Naa35, N-alpha-acetyltransferase 35, NatC auxiliary subunit homolog, Drosophila melanogaster [Q9W1A2]

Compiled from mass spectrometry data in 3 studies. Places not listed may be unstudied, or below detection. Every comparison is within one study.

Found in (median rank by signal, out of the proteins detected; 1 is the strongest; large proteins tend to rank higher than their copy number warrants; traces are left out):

• S2R+ cells — rank 2200 of 4200 (1 study)
• testis — rank 3100 of 5700 (1 study)
• prepupa — rank 3600 of 6900 (1 study)
• larva — rank 3300 of 5000 (1 study)